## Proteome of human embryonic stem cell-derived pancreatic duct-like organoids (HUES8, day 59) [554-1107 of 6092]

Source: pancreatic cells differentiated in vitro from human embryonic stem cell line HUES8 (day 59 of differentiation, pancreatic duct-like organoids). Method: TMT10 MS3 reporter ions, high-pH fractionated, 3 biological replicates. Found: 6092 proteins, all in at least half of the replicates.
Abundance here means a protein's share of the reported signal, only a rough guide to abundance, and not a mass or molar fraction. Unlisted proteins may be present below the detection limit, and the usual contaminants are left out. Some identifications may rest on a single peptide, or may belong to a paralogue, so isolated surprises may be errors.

gene	share (%)
DNAJB11	0.039
VAT1	0.038
LAMA1	0.038
SAFB	0.038
LRP1	0.038
SDHA	0.038
SEC23A	0.038
DBI	0.038
ECH1	0.038
PRRC1	0.038
RPL35A	0.038
TROVE2	0.038
RANGAP1	0.038
YWHAH	0.038
S100A10	0.038
PFKL	0.037
TUBA1C	0.037
TST	0.037
UQCRC2	0.037
RCN2	0.037
VPS29	0.037
ARF4	0.037
ACTR1A	0.037
AK3	0.037
CNPY2	0.037
LAMA5	0.037
RPL23	0.037
RHOA	0.037
PPP1CA	0.037
SRSF6	0.036
CAST	0.036
PSMD4	0.036
TRAP1	0.036
GPD2	0.036
RPS14	0.036
SKP1	0.036
USP7	0.036
CAMK2D	0.036
LYPLA2	0.036
U2AF2	0.036
DDX19A	0.036
GART	0.036
G3BP1	0.036
EIF1AY	0.036
RBBP7	0.036
EIF3L	0.036
DNM1L	0.036
RPL15	0.036
RPL19	0.036
FKBP10	0.035
ADAR	0.035
RPL37	0.035
NSF	0.035
ACAT1	0.035
GMDS	0.035
TOP1	0.035
NAP1L4	0.035
RPS10	0.035
PGM1	0.035
LONP1	0.035
NUCB2	0.035
UBE2L3	0.035
VBP1	0.035
UBE2I	0.035
TARDBP	0.035
EIF2S2	0.035
MYL6B	0.035
TXNDC12	0.035
FKBP2	0.035
XPNPEP1	0.035
ACO1	0.035
TMOD3	0.035
LGALS3	0.035
GSR	0.034
TCEB2	0.034
LAD1	0.034
ITGB1	0.034
MYDGF	0.034
C21orf33	0.034
RBM25	0.034
TCOF1	0.034
RPL31	0.034
EIF2S1	0.034
TRA2B	0.034
SSRP1	0.033
CHMP4B	0.033
AIFM1	0.033
BCLAF1	0.033
ESD	0.033
PSIP1	0.033
PUF60	0.033
SERBP1	0.033
RPL18A	0.033
AP2A1	0.033
BZW1	0.033
TJP1	0.033
PRPF19	0.033
RPL17	0.032
CPNE3	0.032
SRSF9	0.032
SEPTIN11	0.032
NUP93	0.032
VDAC2	0.032
RPL24	0.032
ARPC1B	0.032
GATM	0.032
PSMA5	0.032
APRT	0.032
TAGLN	0.032
LAMB2	0.032
CKAP5	0.032
SLC25A3	0.032
VASP	0.032
SAP18	0.032
KIF13B	0.032
FKBP3	0.032
TOP2B	0.032
RAB7A	0.031
PSMB7	0.031
SLC25A24	0.031
AGRN	0.031
EIF3E	0.031
LRBA	0.031
NPC2	0.031
RAD23B	0.031
API5	0.031
SUCLA2	0.031
NAA15	0.031
ABCE1	0.031
ARPC1A	0.031
RPA1	0.031
PSMD6	0.031
RPS23	0.03
HSPA6	0.03
TMED10	0.03
AHCYL1	0.03
PDLIM5	0.03
RPL34	0.03
PFDN1	0.03
RAP1B	0.03
AP3B1	0.03
SUMO2	0.03
PHPT1	0.03
THRAP3	0.03
VPS35	0.03
SERPINB1	0.03
YWHAB	0.03
NDUFS1	0.03
SF3A3	0.03
SF3A1	0.03
AIMP1	0.03
RPL36	0.03
GOT1	0.03
PSMB1	0.03
SRI	0.03
PLIN3	0.029
TSN	0.029
PDHA1	0.029
ASNS	0.029
SUB1	0.029
ATP2A2	0.029
USP14	0.029
PAK2	0.029
GNB1	0.029
SLC3A2	0.029
NACA	0.029
MSH2	0.029
GDI1	0.029
OGDH	0.029
PFKM	0.029
U2AF1	0.029
DNAJA1	0.029
AP1B1	0.029
ACAA1	0.029
CHCHD3	0.029
RAB2A	0.028
NOP56	0.028
PITPNB	0.028
CTPS1	0.028
ABCF1	0.028
COPS4	0.028
TCERG1	0.028
ARF1	0.028
ACACA	0.028
PGM3	0.028
TPD52	0.028
RPS20	0.028
H2AFY	0.028
GOLGB1	0.028
CACYBP	0.028
PRPF6	0.028
HDAC1	0.028
H2AFY2	0.028
EIF4H	0.028
ERAP1	0.028
SRP14	0.028
PRKAR2A	0.028
SAR1A	0.028
HNRNPH3	0.028
ARPC3	0.028
TNPO1	0.028
MCM3	0.027
TCEB1	0.027
GNS	0.027
SRP72	0.027
DNAJC10	0.027
DNAJC8	0.027
DCXR	0.027
SERPINB9	0.027
ACADM	0.027
PGLS	0.027
ASAH1	0.027
TFAM	0.027
PCK2	0.027
TP53BP1	0.027
NAP1L1	0.027
CAPRIN1	0.027
DBNL	0.027
ACIN1	0.027
UBE2V1	0.027
DDX23	0.027
MAN2B1	0.027
RDH11	0.027
PSMB6	0.026
TFRC	0.026
UFL1	0.026
RAC1	0.026
PSMA2	0.026
CBS	0.026
SLK	0.026
POLR2A	0.026
PRDX4	0.026
EIF4E	0.026
TOMM70A	0.026
COX5A	0.026
SRSF7	0.026
SRP54	0.026
ALDH2	0.026
MCM6	0.026
PCMT1	0.026
CTSB	0.026
APOE	0.026
CMPK1	0.026
UBR4	0.026
PSME2	0.026
SART3	0.026
CDC42	0.026
ILF2	0.026
HCFC1	0.026
SRSF5	0.025
MAPK1	0.025
PAFAH1B3	0.025
GLS	0.025
CTSA	0.025
GLRX3	0.025
THOP1	0.025
LRRC47	0.025
HMGA2	0.025
BOLA2	0.025
ANXA11	0.025
NUDT21	0.025
CLINT1	0.025
LAMP1	0.025
LRRC59	0.025
PSPC1	0.025
PSMB3	0.025
SEC24C	0.025
PSMB2	0.025
SFXN1	0.025
SRSF2	0.025
STOML2	0.025
NSDHL	0.025
PAPSS1	0.025
CCDC6	0.025
TCEA1	0.025
EIF4G2	0.024
OPA1	0.024
PSMD7	0.024
FUBP3	0.024
FNBP1L	0.024
DLAT	0.024
GRN	0.024
EIF3D	0.024
GMPS	0.024
GGH	0.024
EIF5B	0.024
HIBCH	0.024
POLR2B	0.024
SOD1	0.024
TXLNA	0.024
PPIL1	0.024
LSM6	0.024
RPS24	0.024
RPL29	0.024
SGTA	0.024
LGALS3BP	0.024
RANBP1	0.024
VAPA	0.024
CCAR1	0.024
SRSF4	0.024
DNAJB1	0.024
ESYT1	0.024
MYO1C	0.024
ACOT13	0.024
COX5B	0.024
COTL1	0.024
ATP1B1	0.024
RPL35	0.024
PAK1	0.024
OSBP	0.024
IST1	0.024
PPM1G	0.024
LSS	0.024
SCFD1	0.024
PRMT5	0.024
DSG2	0.024
EIF4B	0.023
RPS21	0.023
SCRN1	0.023
CPNE1	0.023
ACSF2	0.023
UNC45A	0.023
CIRBP	0.023
CAD	0.023
DNAJA2	0.023
RBM4	0.023
SRP68	0.023
GLB1	0.023
L1TD1	0.023
ACOT7	0.023
CLIC4	0.023
LMAN1	0.023
RPS6KA3	0.023
MCM7	0.023
NAPA	0.023
PFKP	0.023
NOMO2	0.023
ACOX1	0.023
PNN	0.023
SDHB	0.023
SWAP70	0.023
PITRM1	0.022
NUDT9	0.022
ARPC4-TTLL3	0.022
TNKS1BP1	0.022
NPLOC4	0.022
NDUFS3	0.022
IDI1	0.022
MYOF	0.022
RAB3GAP2	0.022
GNPDA1	0.022
CD2AP	0.022
RPL22	0.022
ARL3	0.022
DYNC1LI2	0.022
PRRC2C	0.022
HEBP1	0.022
SNX2	0.022
TXNL1	0.022
PDLIM1	0.022
PPA2	0.022
EIF3J	0.022
EIF2A	0.022
PGRMC1	0.022
ALDH3A2	0.021
HSD17B10	0.021
NT5C2	0.021
MLLT4	0.021
AASS	0.021
CD59	0.021
RAB14	0.021
PDAP1	0.021
GGCT	0.021
SNRPD3	0.021
PPP5C	0.021
ALDH6A1	0.021
CDC5L	0.021
ETF1	0.021
HMGB3	0.021
ATXN2L	0.021
IPO9	0.021
GRB2	0.021
DKC1	0.021
PPP1R12A	0.021
PDXDC1	0.021
ACOT9	0.021
CARS	0.021
CTBP2	0.021
SLC25A1	0.021
CNBP	0.021
MAOA	0.021
PGM2	0.021
PLS1	0.021
PABPN1	0.021
MSH6	0.021
ABCD3	0.021
PTGR1	0.021
VPS4B	0.021
PTPN11	0.021
ECI1	0.02
AP2A2	0.02
UBE2K	0.02
VDAC3	0.02
DTYMK	0.02
SKIV2L2	0.02
PPID	0.02
AIP	0.02
FAM136A	0.02
NSUN2	0.02
DYNC1I2	0.02
KRT7	0.02
METAP1	0.02
USP9X	0.02
ATP6V1B2	0.02
SQRDL	0.02
XRN2	0.02
AP1G1	0.02
BUB3	0.02
ROCK1	0.02
ATP6V1E1	0.02
EPCAM	0.02
MCM2	0.02
NUDT5	0.02
THYN1	0.02
ATP5H	0.02
HIST1H1B	0.02
UBAP2L	0.02
DEK	0.02
EIF3F	0.02
PFDN5	0.02
RAB6A	0.019
PKP2	0.019
CRABP1	0.019
EPS8L2	0.019
BPNT1	0.019
PRPF40A	0.019
CNP	0.019
RPS25	0.019
ATPIF1	0.019
PTMA	0.019
PDIA5	0.019
HGS	0.019
POR	0.019
CAPS	0.019
CUL4B	0.019
HSD17B11	0.019
LPP	0.019
DDX42	0.019
CLU	0.019
LCP1	0.019
CYCS	0.019
MESDC2	0.019
FXR1	0.019
RPS26	0.019
SLC25A5	0.019
TPD52L2	0.019
M6PR	0.019
SMARCA4	0.019
NOLC1	0.019
CSNK2A1	0.019
SNRPA	0.019
CDK5RAP3	0.019
SULT1E1	0.019
SMCHD1	0.019
RPL18	0.019
ALDH16A1	0.019
AFG3L2	0.019
SDF4	0.019
MTAP	0.019
NDUFA10	0.019
IDE	0.019
PLD3	0.019
SON	0.018
MCCC2	0.018
SEC24D	0.018
RAB10	0.018
PCBP2	0.018
VTA1	0.018
ITGAV	0.018
SERPINB6	0.018
TFG	0.018
SMS	0.018
MAP1B	0.018
PDCD5	0.018
DDAH1	0.018
ATP5D	0.018
GPX4	0.018
PLOD1	0.018
FUCA1	0.018
NQO1	0.018
TSTA3	0.018
TWF2	0.018
LMAN2	0.018
FLII	0.018
UBTF	0.018
FAM3C	0.018
TRMT10C	0.018
PCNP	0.018
NUP205	0.018
IPO7	0.018
RPL36A-HNRNPH2	0.018
SUGT1	0.018
AP2M1	0.018
CTSC	0.018
PRPS1	0.018
CBX1	0.018
TLN2	0.018
SNRPE	0.018
MVD	0.018
PHF5A	0.018
PSMD8	0.018
MCM5	0.018
ZRANB2	0.018
SNW1	0.018
DDX6	0.018
RPL27A	0.017
CUL3	0.017
CRYAB	0.017
SEC23IP	0.017
BLMH	0.017
NDUFV1	0.017
ACBD3	0.017
PSMB4	0.017
CPD	0.017
CHORDC1	0.017
PPP2R2A	0.017
YTHDF2	0.017
MAGOH	0.017
PRKAR1A	0.017
IDH3A	0.017
SPATS2L	0.017
DIAPH1	0.017
NAMPT	0.017
MARCKS	0.017
MCM4	0.017
WDR82	0.017
BRF1	0.017
AGL	0.017
SNRPA1	0.017
PLBD2	0.017
FDFT1	0.017
HMGCL	0.017
U2SURP	0.017
EIF5	0.017
SRSF10	0.017
CCBL2	0.017
DST	0.017
MVP	0.017
HNRNPH2	0.017
DLST	0.017
PFDN6	0.017
UQCRB	0.017
VPS26A	0.017
SEC22B	0.017